## Staphylococcus aureus gcvPA, Probable glycine dehydrogenase (decarboxylating) subunit 1 [Q2FY34]

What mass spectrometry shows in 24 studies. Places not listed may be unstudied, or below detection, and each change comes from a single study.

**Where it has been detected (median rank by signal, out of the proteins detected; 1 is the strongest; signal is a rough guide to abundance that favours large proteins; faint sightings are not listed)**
* cultured cells | no. 190 of 1300 (21 studies, middle half 160 to 270)

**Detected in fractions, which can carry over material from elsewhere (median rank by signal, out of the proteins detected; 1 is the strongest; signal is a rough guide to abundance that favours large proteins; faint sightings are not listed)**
* cultured cells, cell surface | no. 82 of 750 (1 study)
* cultured cells, culture medium | no. 130 of 590 (1 study)
* cultured cells, insoluble fraction | no. 130 of 600 (1 study)

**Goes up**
* nanopillar surface NW-850-5 vs smooth titanium control surface — Staphylococcus aureus Newman cells recovered from titanium discs after 24 h — 1.4-fold (n=3)
* monensin-resistant mutant 1 vs susceptible parent strain — Staphylococcus aureus USA300 JE2 strains grown in Mueller-Hinton broth — 1.7-fold (n=2)
* monensin-resistant mutant 2 vs susceptible parent strain — Staphylococcus aureus USA300 JE2 strains grown in Mueller-Hinton broth — 1.5-fold (n=2)
* monensin-resistant mutant 4 vs susceptible parent strain — Staphylococcus aureus USA300 JE2 strains grown in Mueller-Hinton broth — 1.3-fold (n=2)
* SS1045B (0.5 uM, 18 h) vs DMSO vehicle — culture supernatant (secretome) of methicillin-resistant Staphylococcus aureus MRSA-1369 grown in chemically defined medium — 1.4-fold (n=3)
* growth on bovine serum vs growth on BHI — Staphylococcus aureus JE2 (MRSA) cultures grown on agar — 1.5-fold (n=5)
* growth in milk vs growth on BHI — Staphylococcus aureus JE2 (MRSA) cultures grown on agar — 2.2-fold (n=5)
* growth in milk vs growth on bovine serum — Staphylococcus aureus JE2 (MRSA) cultures grown on agar — 1.6-fold (n=5)

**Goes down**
* 500 µM 2,2-dipyridyl (6 h) vs untreated — Staphylococcus aureus USA300 LAC wild-type cells grown in TSB — 1.8-fold (n=3)
* TiO2 nanotube surface vs plain 3D-printed titanium surface — Staphylococcus aureus NCTC 8325 bacteria adhered to 3D-printed Ti-6Al-4V ELI surfaces for 8 h — 2.2-fold (n=3)